Pseudomonas aeruginosa Putative transcriptional regulator, IclR family (PA14_38500)

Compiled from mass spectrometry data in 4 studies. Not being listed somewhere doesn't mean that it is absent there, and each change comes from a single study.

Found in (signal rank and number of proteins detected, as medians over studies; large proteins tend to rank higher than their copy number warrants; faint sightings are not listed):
• cultured cells	rank 1500 of 3600 (2 studies, 1400 to 1600)

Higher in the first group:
• Pseudomonas aeruginosa PA14 cells grown in metal-replete chemically defined medium; 10 µM calprotectin vs untreated: 1.6-fold (n=5)

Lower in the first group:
• Pseudomonas aeruginosa UCBPP-PA14 cells in MOPS minimal medium; nutrient-replete growth vs 48 h nitrogen starvation: 2-fold (n=4)
• Pseudomonas aeruginosa PA14 liquid cultures; 3 h vs 1 h of growth: 1.7-fold (n=4)